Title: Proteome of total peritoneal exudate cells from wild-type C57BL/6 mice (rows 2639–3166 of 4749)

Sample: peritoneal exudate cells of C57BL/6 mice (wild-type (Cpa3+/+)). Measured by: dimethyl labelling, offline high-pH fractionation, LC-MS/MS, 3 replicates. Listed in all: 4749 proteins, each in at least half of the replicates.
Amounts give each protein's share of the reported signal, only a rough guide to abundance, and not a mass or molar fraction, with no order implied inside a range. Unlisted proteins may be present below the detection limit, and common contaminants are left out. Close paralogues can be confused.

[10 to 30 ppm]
gene,name
Aak1,AP2-associated protein kinase 1
Aamdc,Mth938 domain-containing protein
Aamp,Angio-associated migratory cell protein
Aarsd1,Alanyl-tRNA editing protein Aarsd1
Aatf,Protein AATF
Abcf2,ATP-binding cassette sub-family F member 2
Abhd16a,Phosphatidylserine lipase ABHD16A
Acadsb,"Short/branched chain specific acyl-CoA dehydrogenase, mitochondrial"
Acap1,"Arf-GAP with coiled-coil, ANK repeat and PH domain-containing protein 1"
Acat2,"Acetyl-CoA acetyltransferase, cytosolic"
Acsl4,Long-chain-fatty-acid--CoA ligase 4
Actn2,Alpha-actinin-2
Actr10,Actin-related protein 10
Adissp,Adipose-secreted signaling protein
Adss1,Adenylosuccinate synthetase isozyme 1
Afdn,Afadin
Aftph,Aftiphilin
Aga,N(4)-(beta-N-acetylglucosaminyl)-L-asparaginase
Agfg2,Arf-GAP domain and FG repeat-containing protein 2
Ahcyl1,S-adenosylhomocysteine hydrolase-like protein 1
Akap8l,A-kinase anchor protein 8-like
Akr1b10,aldose reductase
Alad,Delta-aminolevulinic acid dehydratase
Alcam,CD166 antigen
Ank1,Ankyrin-1
Ankhd1,Ankyrin repeat and KH domain containing 1
Ankle2,Ankyrin repeat and LEM domain-containing protein 2
Ap2s1,AP-2 complex subunit sigma
Apaf1,Apoptotic protease-activating factor 1
Apoo,MICOS complex subunit Mic26
Araf,Serine/threonine-protein kinase A-Raf
Arf6,ADP-ribosylation factor 6
Arfgef1,Brefeldin A-inhibited guanine nucleotide-exchange protein 1
Arhgap18,Rho GTPase-activating protein 18
Arl1,ADP-ribosylation factor-like protein 1
Armc1,Armadillo repeat-containing protein 1
Armt1,Damage-control phosphatase ARMT1
Ash2l,Set1/Ash2 histone methyltransferase complex subunit ASH2
Atad1,Outer mitochondrial transmembrane helix translocase
Ate1,Arginyl-tRNA--protein transferase 1
Atp5mg,"ATP synthase F(0) complex subunit g, mitochondrial"
Babam2,BRISC and BRCA1-A complex member 2
Bacc1,BPTF-associated chromatin complex component 1
Baz1a,Bromodomain adjacent to zinc finger domain protein 1A
Bcap29,B-cell receptor-associated protein 29
Bcl10,B-cell lymphoma/leukemia 10
Blk,Tyrosine-protein kinase Blk
Bloc1s5,Biogenesis of lysosome-related organelles complex 1 subunit 5
Bnip3l,BCL2/adenovirus E1B 19 kDa protein-interacting protein 3-like
Borcs5,BLOC-1-related complex subunit 5
Bphl,Serine hydrolase BPHL
Bst1,ADP-ribosyl cyclase/cyclic ADP-ribose hydrolase 2
Camk1d,Calcium/calmodulin-dependent protein kinase type 1D
Capn5,Calpain-5
Casp6,Caspase-6
Cav1,Caveolin-1
Cavin2,Caveolae-associated protein 2
Cbr4,3-oxoacyl-[acyl-carrier-protein] reductase
Ccdc124,Coiled-coil domain-containing protein 124
Ccdc88b,Coiled-coil domain-containing protein 88B
Cdc16,Cell division cycle protein 16 homolog
Cdc40,Pre-mRNA-processing factor 17
Cdc42bpb,Serine/threonine-protein kinase MRCK beta
Cdipt,CDP-diacylglycerol--inositol 3-phosphatidyltransferase
Cfb,Complement factor B
Chchd4,Mitochondrial intermembrane space import and assembly protein 40
Chlsn,Cholesin
Chmp1b2,Charged multivesicular body protein 1B2
Ciao1,Probable cytosolic iron-sulfur protein assembly protein CIAO1
Cisd3,"CDGSH iron-sulfur domain-containing protein 3, mitochondrial"
Clasp2,CLIP-associating protein 2
Clns1a,Methylosome subunit pICln
Clptm1,Putative lipid scramblase CLPTM1
Clpx,"ATP-dependent clpX-like chaperone, mitochondrial"
Cmc2,COX assembly mitochondrial protein 2 homolog
Cmc4,Cx9C motif-containing protein 4
Cnn3,Calponin-3
Cnot10,CCR4-NOT transcription complex subunit 10
Cnot2,CCR4-NOT transcription complex subunit 2
Cntrl,Centriolin
Commd10,COMM domain-containing protein 10
Commd9,COMM domain-containing protein 9
Cops7b,COP9 signalosome complex subunit 7b
Cops8,COP9 signalosome complex subunit 8
Coro2a,Coronin-2A
Cox17,Cytochrome c oxidase copper chaperone
Cpped1,Serine/threonine-protein phosphatase CPPED1
Cpsf1,Cleavage and polyadenylation specificity factor subunit 1
Crnkl1,Crooked neck-like protein 1
Cryzl1,Quinone oxidoreductase-like protein 1
Csnk1a1,Casein kinase I isoform alpha
Ctdp1,RNA polymerase II subunit A C-terminal domain phosphatase
Ctnnbl1,Beta-catenin-like protein 1
Ctps1,CTP synthase 1
Ctr9,RNA polymerase-associated protein CTR9 homolog
Cwc27,Spliceosome-associated protein CWC27 homolog
Cwf19l1,CWF19-like protein 1
Czib,CXXC motif containing zinc binding protein
Dcn,Decorin
Dcp1a,mRNA-decapping enzyme 1A
Dcun1d1,DCN1-like protein 1
Dcxr,L-xylulose reductase
Ddx47,Probable ATP-dependent RNA helicase DDX47
Dennd4a,DENN domain containing 4A
Dennd4b,DENN domain-containing protein 4B
Dhx29,ATP-dependent RNA helicase DHX29
Dhx30,ATP-dependent RNA helicase DHX30
Dmap1,DNA methyltransferase 1-associated protein 1
Dnaja3,"DnaJ homolog subfamily A member 3, mitochondrial"
Dnajc1,DnaJ homolog subfamily C member 1
Dnph1,5-hydroxymethyl-dUMP N-hydrolase
Dtx3l,E3 ubiquitin-protein ligase DTX3L
Ear2,Eosinophil cationic protein 2
Ecpas,Proteasome adapter and scaffold protein ECM29
Eef2k,Eukaryotic elongation factor 2 kinase
Efl1,Elongation factor-like GTPase 1
Ehbp1l1,EH domain-binding protein 1-like protein 1
Eif2ak2,"Interferon-induced, double-stranded RNA-activated protein kinase"
Eif2b4,Translation initiation factor eIF2B subunit delta
Eipr1,EARP and GARP complex-interacting protein 1
Elac2,Zinc phosphodiesterase ELAC protein 2
Elf1,ETS-related transcription factor Elf-1
Elovl1,Very long chain fatty acid elongase 1
Emc4,ER membrane protein complex subunit 4
Emc7,Endoplasmic reticulum membrane protein complex subunit 7
Emc8,ER membrane protein complex subunit 8
Ep300,Histone acetyltransferase p300
Erlec1,Endoplasmic reticulum lectin 1
Erlin1,Erlin-1
Ero1b,ERO1-like protein beta
Exosc1,Exosome complex component CSL4
Exosc2,Exosome complex component RRP4
Exosc3,Exosome complex component RRP40
F10,Coagulation factor X
Faf2,FAS-associated factor 2
Fam114a2,Protein FAM114A2
Fam162a,Protein FAM162A
Fam50a,Protein FAM50A
Far1,Fatty acyl-CoA reductase 1
Fbxl22,F-box and leucine-rich protein 22
Ferry3,FERRY endosomal RAB5 effector complex subunit 3
Fes,Tyrosine-protein kinase Fes/Fps
Fgd3,"FYVE, RhoGEF and PH domain-containing protein 3"
Filip1l,Filamin A-interacting protein 1-like
Fmr1,Fragile X messenger ribonucleoprotein 1
Foxp1,Forkhead box protein P1
Fubp3,Far upstream element (FUSE) binding protein 3
Fv4,MLV-related proviral Env polyprotein
Gabarapl2,Gamma-aminobutyric acid receptor-associated protein-like 2
Gadd45gip1,Large ribosomal subunit protein mL64
Galnt2,Polypeptide N-acetylgalactosaminyltransferase 2
Gbp5,Guanylate-binding protein 5
Gcat,"2-amino-3-ketobutyrate coenzyme A ligase, mitochondrial"
Gclc,Glutamate--cysteine ligase catalytic subunit
Gclm,Glutamate--cysteine ligase regulatory subunit
Gfm1,"Elongation factor G, mitochondrial"
Ghitm,Growth hormone-inducible transmembrane protein
Gigyf2,GRB10-interacting GYF protein 2
Gmppb,Mannose-1-phosphate guanylyltransferase catalytic subunit beta
Golim4,Golgi integral membrane protein 4
Gosr1,Golgi SNAP receptor complex member 1
Gpatch8,G patch domain-containing protein 8
Guk1,Guanylate kinase
H2-DMa,"Class II histocompatibility antigen, M alpha chain"
Hpf1,Histone PARylation factor 1
Hps5,BLOC-2 complex member HPS5
Htatip2,Protein HTATIP2
Htt,Huntingtin
Iah1,Isoamyl acetate-hydrolyzing esterase 1 homolog
Idi1,Isopentenyl-diphosphate Delta-isomerase 1
Inpp1,Inositol polyphosphate 1-phosphatase
Ints12,Integrator complex subunit 12
Ints4,Integrator complex subunit 4
Ipo4,Importin-4
Irf2bp1,Interferon regulatory factor 2-binding protein 1
Irf2bp2,Interferon regulatory factor 2-binding protein 2
Irf3,Interferon regulatory factor 3
Isca2,"Iron-sulfur cluster assembly 2 homolog, mitochondrial"
Isg20l2,Interferon-stimulated 20 kDa exonuclease-like 2
Isoc2a,Isochorismatase domain-containing protein 2A
Itgal,Integrin alpha-L
Iws1,Protein IWS1 homolog
Katna1,Katanin p60 ATPase-containing subunit A1
Kbtbd11,Kelch repeat and BTB domain-containing protein 11
Kctd12b,Potassium channel tetramerisation domain containing 12b
Kgd4,Alpha-ketoglutarate dehydrogenase component 4
Kif13b,Kinesin family member 13B
Kif3b,Kinesin-like protein KIF3B
Kri1,Protein KRI1 homolog
Lactb2,Endoribonuclease LACTB2
Lage3,EKC/KEOPS complex subunit Lage3
Lamtor3,Ragulator complex protein LAMTOR3
Lamtor5,Ragulator complex protein LAMTOR5
Lemd3,Inner nuclear membrane protein Man1
Lima1,LIM domain and actin-binding protein 1
Limd1,LIM domain-containing protein 1
Limd2,LIM domain-containing protein 2
Lipa,Lysosomal acid lipase/cholesteryl ester hydrolase
Lpcat3,Lysophospholipid acyltransferase 5
Lpp,Lipoma-preferred partner homolog
Lrrc8c,Volume-regulated anion channel subunit LRRC8C
Lsg1,Large subunit GTPase 1 homolog
Ltc4s,Leukotriene C4 synthase
Lyz1,Lysozyme C-1
Madd,MAP kinase-activating death domain protein
Malt1,Mucosa-associated lymphoid tissue lymphoma translocation protein 1 homolog
Mbd2,Methyl-CpG-binding domain protein 2
Mboat7,Membrane-bound acylglycerophosphatidylinositol O-acyltransferase MBOAT7
Mccc1,"Methylcrotonoyl-CoA carboxylase subunit alpha, mitochondrial"
Mcl1,Induced myeloid leukemia cell differentiation protein Mcl-1 homolog
Mdp1,Magnesium-dependent phosphatase 1
Meaf6,Chromatin modification-related protein MEAF6
Mef2d,Myocyte-specific enhancer factor 2D
Mepce,7SK snRNA methylphosphate capping enzyme
Metap1,Methionine aminopeptidase 1
Mettl3,N(6)-adenosine-methyltransferase catalytic subunit METTL3
Mfap1,Microfibrillar-associated protein 1
Mfsd10,Major facilitator superfamily domain-containing protein 10
Micu1,"Calcium uptake protein 1, mitochondrial"
Mideas,Mitotic deacetylase associated SANT domain protein
Mier1,Mesoderm induction early response protein 1
Mocs1,Molybdenum cofactor biosynthesis protein 1
Morf4l1,Mortality factor 4-like protein 1
Mpdu1,Mannose-P-dolichol utilization defect 1 protein
Mrpl11,Large ribosomal subunit protein uL11m
Mrpl18,Large ribosomal subunit protein uL18m
Mrpl43,Large ribosomal subunit protein mL43
Mrpl58,Large ribosomal subunit protein mL62
Mrps27,Small ribosomal subunit protein mS27
Mtm1,Myotubularin
Mug1,Murinoglobulin-1
Mydgf,Myeloid-derived growth factor
Myl2,"Myosin regulatory light chain 2, ventricular/cardiac muscle isoform"
Myl3,Myosin light chain 3
Myo5c,Unconventional myosin-Va
Naa12,N-terminal amino-acid N(alpha)-acetyltransferase NatA
Nat2,Arylamine N-acetyltransferase 2
Ncbp3,Nuclear cap-binding protein subunit 3
Ncln,BOS complex subunit NCLN
Ncoa3,Nuclear receptor coactivator 3
Ncor2,Nuclear receptor corepressor 2
Ncstn,Nicastrin
Necap2,Adaptin ear-binding coat-associated protein 2
Nedd9,Enhancer of filamentation 1
Nenf,Neudesin
Nif3l1,NIF3-like protein 1
Noc2l,Nucleolar complex protein 2 homolog
Nol11,Nucleolar protein 11
Nop14,Nucleolar protein 14
Npl,N-acetylneuraminate lyase
Nrbp1,Nuclear receptor-binding protein
Nsd3,Histone-lysine N-methyltransferase NSD3
Nudcd2,NudC domain-containing protein 2
Nudt5,ADP-sugar pyrophosphatase
Nufip2,FMR1-interacting protein NUFIP2
Numb,Protein numb homolog
Nup160,Nuclear pore complex protein Nup160
Nup88,Nuclear pore complex protein Nup88
Oard1,ADP-ribose glycohydrolase OARD1
Odf2,Outer dense fiber protein 2
Osgep,tRNA N6-adenosine threonylcarbamoyltransferase
Otud4,OTU domain-containing protein 4
Otulin,Ubiquitin thioesterase otulin
P06330,Ig heavy chain V region AC38 205.12
P4ha1,Prolyl 4-hydroxylase subunit alpha-1
Pag1,Phosphoprotein associated with glycosphingolipid-enriched microdomains 1
Papss1,Bifunctional 3'-phosphoadenosine 5'-phosphosulfate synthase 1
Parvg,Gamma-parvin
Pax5,Paired box protein Pax-5
Pbrm1,Protein polybromo-1
Pctp,Phosphatidylcholine transfer protein
Pcyt1a,Choline-phosphate cytidylyltransferase A
Pdk3,"[Pyruvate dehydrogenase (acetyl-transferring)] kinase isozyme 3, mitochondrial"
Pes1,Pescadillo homolog
Pex19,Peroxisomal biogenesis factor 19
Pgm2l1,"Glucose 1,6-bisphosphate synthase"
Phf3,PHD finger protein 3
Pi4k2a,Phosphatidylinositol 4-kinase type 2-alpha
Pigs,GPI-anchor transamidase component PIGS
Pik3c3,Phosphatidylinositol 3-kinase catalytic subunit type 3
Pin1,Peptidyl-prolyl cis-trans isomerase NIMA-interacting 1
Pip4p1,"Type 1 phosphatidylinositol 4,5-bisphosphate 4-phosphatase"
Pip4p2,"Type 2 phosphatidylinositol 4,5-bisphosphate 4-phosphatase"
Pitpnc1,Cytoplasmic phosphatidylinositol transfer protein 1
Pla2g4a,Cytosolic phospholipase A2
Plaat3,Phospholipase A and acyltransferase 3
Plcb3,"1-phosphatidylinositol 4,5-bisphosphate phosphodiesterase beta-3"
Pld1,Phospholipase D1
Pold1,DNA polymerase delta catalytic subunit
Pold3,DNA polymerase delta subunit 3
Pole3,DNA polymerase epsilon subunit 3
Polr2d,DNA-directed RNA polymerase II subunit RPB4
Polr2g,DNA-directed RNA polymerase II subunit RPB7
Polr2h,"DNA-directed RNA polymerases I, II, and III subunit RPABC3"
Pom121,Nuclear envelope pore membrane protein POM 121
Ppie,Peptidyl-prolyl cis-trans isomerase E
Ppig,Peptidyl-prolyl cis-trans isomerase G
Ppm1b,Protein phosphatase 1B
Ppm1h,Protein phosphatase 1H
Ppme1,Protein phosphatase methylesterase 1
Ppp1r10,Serine/threonine-protein phosphatase 1 regulatory subunit 10
Ppp2r5c,Serine/threonine-protein phosphatase 2A 56 kDa regulatory subunit gamma isoform
Ppp4c,Serine/threonine-protein phosphatase 4 catalytic subunit
Prkab1,5'-AMP-activated protein kinase subunit beta-1
Prkacb,cAMP-dependent protein kinase catalytic subunit beta
Prmt3,Protein arginine N-methyltransferase 3
Prp4k,Serine/threonine-protein kinase PRP4 homolog
Prpf31,U4/U6 small nuclear ribonucleoprotein Prp31
Prpf38a,Pre-mRNA-splicing factor 38A
Prr14,Proline-rich protein 14
Prxl2b,Prostamide/prostaglandin F synthase
Psme3ip1,PSME3-interacting protein
Psmg1,Proteasome assembly chaperone 1
Psph,Phosphoserine phosphatase
Ptp4a2/Ptp4a1,Protein tyrosine phosphatase type IVA 2
Ptpn18,Tyrosine-protein phosphatase non-receptor type 18
Ptpn23,Tyrosine-protein phosphatase non-receptor type 23
Pum1,Pumilio homolog 1
Pus10,tRNA pseudouridine synthase Pus10
Pxk,PX domain-containing protein kinase-like protein
Q80X32,UPF0461 protein C5orf24 homolog
Rab29,Ras-related protein Rab-7L1
Rab3gap1,Rab3 GTPase-activating protein catalytic subunit
Rab3gap2,Rab3 GTPase-activating protein non-catalytic subunit
Rab43,Ras-related protein Rab-43
Rabggta,Geranylgeranyl transferase type-2 subunit alpha
Rabif,Guanine nucleotide exchange factor MSS4
Rabl6,Rab-like protein 6
Rae1,mRNA export factor
Ralb,Ras-related protein Ral-B
Rasal3,RAS protein activator like-3
Rassf4,Ras association domain-containing protein 4
Rbbp5,Retinoblastoma-binding protein 5
Rbbp6,E3 ubiquitin-protein ligase RBBP6
Rbm6,RNA binding motif protein 6
Rbms1,"RNA-binding motif, single-stranded-interacting protein 1"
Rbx1,E3 ubiquitin-protein ligase RBX1
Rdh14,Retinol dehydrogenase 14
Reps1,RalBP1-associated Eps domain-containing protein 1
Rfc2,Replication factor C subunit 2
Rimoc1,RAB7A-interacting MON1-CCZ1 complex subunit 1
Riox2,Ribosomal oxygenase 2
Rnasel,2-5A-dependent ribonuclease
Rpf2,Ribosome production factor 2 homolog
Rraga/Rragb,Ras-related GTP-binding protein A
Rras,Ras-related protein R-Ras
Rrp15,RRP15-like protein
RtcA,RNA 3'-terminal phosphate cyclase
Rwdd1,RWD domain-containing protein 1
S100a9,Protein S100-A9
Sap130,Histone deacetylase complex subunit SAP130
Scyl2,SCY1-like protein 2
Sec24b,"SEC24 homolog B, COPII coat complex component"
Selenos,Selenoprotein S
Selplg,P-selectin glycoprotein ligand 1
Setx,Probable helicase senataxin
Shmt1,"Serine hydroxymethyltransferase, cytosolic"
Sigmar1,Sigma non-opioid intracellular receptor 1
Sike1,Suppressor of IKBKE 1
Sipa1l1,Signal-induced proliferation-associated 1-like protein 1
Skic3,Superkiller complex protein 3
Slain2,SLAIN motif-containing protein 2
Slc29a1,Equilibrative nucleoside transporter 1
Slc2a6,"Solute carrier family 2, facilitated glucose transporter member 6"
Slc4a1ap,"Solute carrier family 4 (anion exchanger), member 1, adaptor protein"
Slfn1,Schlafen family member 1
Smc5,Structural maintenance of chromosomes protein 5
Smyd5,Protein-lysine N-trimethyltransferase SMYD5
Snapin,SNARE-associated protein Snapin
Sntb2,Beta-2-syntrophin
Snx17,Sorting nexin-17
Sort1,Sortilin
Spata17,Spermatogenesis-associated protein 17
Spn,Leukosialin
Sptlc1,Serine palmitoyltransferase 1
Src,Proto-oncogene tyrosine-protein kinase Src
Srp9,Signal recognition particle 9 kDa protein
Srpra,Signal recognition particle receptor subunit alpha
Srrm1,Serine/arginine repetitive matrix protein 1
Stat5b,Signal transducer and activator of transcription 5B
Stat6,Signal transducer and transcription activator 6
Sting1,Stimulator of interferon genes protein
Stk38,Serine/threonine-protein kinase 38
Syf2,Pre-mRNA-splicing factor SYF2
Syne2,Nesprin-2
Taf7,Transcription initiation factor TFIID subunit 7
Tbc1d1,TBC1 domain family member 1
Tbc1d2b,TBC1 domain family member 2B
Tbcc,Tubulin-specific chaperone C
Tbck,TBC domain-containing protein kinase-like protein
Tbl2,Transducin beta-like protein 2
Tfeb,Transcription factor EB
Tgfbi,Transforming growth factor-beta-induced protein ig-h3
Tgtp1,T-cell-specific guanine nucleotide triphosphate-binding protein 1
Thoc1,THO complex subunit 1
Thumpd3,tRNA (guanine(6)-N(2))-methyltransferase THUMP3
Tln2,Talin-2
Tmem192,Transmembrane protein 192
Tmsb15b1,Thymosin beta
Tmx4,Thioredoxin-related transmembrane protein 4
Tomm22,Mitochondrial import receptor subunit TOM22 homolog
Tor1aip2,Torsin-1A-interacting protein 2
Tor4a,Torsin-4A
Tppp,Tubulin polymerization-promoting protein
Trappc3,Trafficking protein particle complex subunit 3
Trappc5,Trafficking protein particle complex subunit 5
Triap1,TP53-regulated inhibitor of apoptosis 1
Trim47,E3 ubiquitin-protein ligase TRIM47
Trim65,E3 ubiquitin-protein ligase TRIM65
Triobp,TRIO and F-actin-binding protein
Tsg101,Tumor susceptibility gene 101 protein
Tsr1,Pre-rRNA-processing protein TSR1 homolog
Ttc7a,Tetratricopeptide repeat protein 7A
Tubg1/Tubg2,Tubulin gamma-1 chain
Tut4,Terminal uridylyltransferase 4
Txndc9,Thioredoxin domain-containing protein 9
Uba7,Ubiquitin-like modifier-activating enzyme 7
Ubxn6,UBX domain-containing protein 6
Uckl1,Uridine-cytidine kinase-like 1
Ufsp2,Ufm1-specific protease 2
Ugdh,UDP-glucose 6-dehydrogenase
Umps,Uridine 5'-monophosphate synthase
Uprt,Uracil phosphoribosyltransferase homolog
Use1,Vesicle transport protein USE1
Usp16,Ubiquitin carboxyl-terminal hydrolase 16
Utp23,rRNA-processing protein UTP23 homolog
Utrn,Utrophin
Vma22,Vacuolar ATPase assembly protein VMA22
Vps28,Vacuolar protein sorting-associated protein 28 homolog
Vps45,Vacuolar protein sorting-associated protein 45
Wac,WW domain-containing adapter protein with coiled-coil
Wapl,Wings apart-like protein homolog
Wdr26,WD repeat-containing protein 26
Wdr36,WD repeat domain 36
Wdr82,WD repeat-containing protein 82
Wdr91,WD repeat-containing protein 91
Wtap,Pre-mRNA-splicing regulator WTAP
Xrcc6,X-ray repair cross-complementing protein 6
Ykt6,Synaptobrevin homolog YKT6
Ythdf3,YTH domain-containing family protein 3
Zc3h15,Zinc finger CCCH domain-containing protein 15
Zdhhc20,Palmitoyltransferase ZDHHC20
Znf326,DBIRD complex subunit ZNF326
Znf830,Zinc finger protein 830
Zzef1,Zinc finger ZZ-type and EF-hand domain-containing protein 1

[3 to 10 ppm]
gene_name,name
9930111J21Rik2,RIKEN cDNA 9930111J21 gene 2
Abcc1,Multidrug resistance-associated protein 1
Adnp,Activity-dependent neuroprotector homeobox protein
Anks1a,Ankyrin repeat and SAM domain-containing protein 1A
Arhgap12,Rho GTPase-activating protein 12
Atxn10,Ataxin-10
Ca1,Carbonic anhydrase 1
Carm1,Histone-arginine methyltransferase CARM1
Cd93,Complement component C1q receptor
Cdk11b,Cyclin-dependent kinase 11B
Chp1,Calcineurin B homologous protein 1
Coa3,"Cytochrome c oxidase assembly factor 3 homolog, mitochondrial"
Cog5,Conserved oligomeric Golgi complex subunit 5
Col4a1,Collagen alpha-1(IV) chain
Commd5,COMM domain-containing protein 5
Comtd1,Catechol O-methyltransferase domain-containing protein 1
Dbr1,Lariat debranching enzyme
Ddx56,Probable ATP-dependent RNA helicase DDX56
Ednrb,Endothelin receptor type B
Enpp4,Bis(5'-adenosyl)-triphosphatase enpp4
Galns,N-acetylgalactosamine-6-sulfatase
Gpld1,Phosphatidylinositol-glycan-specific phospholipase D
Hars2,"Histidine--tRNA ligase, mitochondrial"
Irf2/Irf1,Interferon regulatory factor 2
Larp4b,La-related protein 4B
Lrg1,Leucine-rich HEV glycoprotein
Mcmbp,Mini-chromosome maintenance complex-binding protein
Mff,Mitochondrial fission factor
Mocs3,Adenylyltransferase and sulfurtransferase MOCS3
Mrps15,Small ribosomal subunit protein uS15m
Mrps23,Small ribosomal subunit protein mS23
Mtx1,Metaxin-1
Mybpc2,"Myosin-binding protein C, fast-type"
Ncbp2,Nuclear cap-binding protein subunit 2
Ndufv3,NADH:ubiquinone oxidoreductase core subunit V3
Nit1,Deaminated glutathione amidase
Notch2,Neurogenic locus notch homolog protein 2
Nup58,Nucleoporin p58/p45
Nvl,Nuclear valosin-containing protein-like
Osbpl8,Oxysterol-binding protein-related protein 8
Paip1,Polyadenylate-binding protein-interacting protein 1
Pam16,Mitochondrial import inner membrane translocase subunit TIM16
Parp4,Protein mono-ADP-ribosyltransferase PARP4
Pbxip1,Pre-B-cell leukemia transcription factor-interacting protein 1
Pcid2,PCI domain-containing protein 2
Phf2,Lysine-specific demethylase PHF2
Phf6,PHD finger protein 6
Pkig,cAMP-dependent protein kinase inhibitor gamma
Pla2g15,Lysosomal phospholipase A and acyltransferase
Plcl2,Inactive phospholipase C-like protein 2
Ppil3,Peptidyl-prolyl cis-trans isomerase-like 3
Rgs19,Regulator of G-protein signaling 19
Ripk2,Receptor-interacting serine/threonine-protein kinase 2
Rmdn3,Regulator of microtubule dynamics protein 3
Rpap3,RNA polymerase II-associated protein 3
Rrs1,Ribosome biogenesis regulatory protein homolog
Sdcbp,Syntenin-1
Serinc3,Serine incorporator 3
Siae,Sialate O-acetylesterase
Sp140,Sp140 nuclear body protein
Srl,Sarcalumenin
Sun1,SUN domain-containing protein 1
Svil,Supervillin
Tbc1d22a,TBC1 domain family member 22A
Terf2,Telomeric repeat-binding factor 2
Thoc2,THO complex subunit 2
Tmem165,Putative divalent cation/proton antiporter TMEM165
Tnfaip8l2,Tumor necrosis factor alpha-induced protein 8-like protein 2
Tns1,Tensin-1
Tradd,Tumor necrosis factor receptor type 1-associated DEATH domain protein
Trmt10c,tRNA methyltransferase 10 homolog C
Trrap,Transformation/transcription domain-associated protein
Ttc33,Tetratricopeptide repeat protein 33
Ubqln4,Ubiquilin-4
Utp18,U3 small nucleolar RNA-associated protein 18 homolog
Vcpip1,Deubiquitinating protein VCPIP1
Vps18,Vacuolar protein sorting-associated protein 18 homolog
Vps39,Vam6/Vps39-like protein
Wdr12,Ribosome biogenesis protein WDR12
Wdr43,WD repeat-containing protein 43
Wdr75,WD repeat-containing protein 75
Xrn1,5'-3' exoribonuclease 1
Zfand6,AN1-type zinc finger protein 6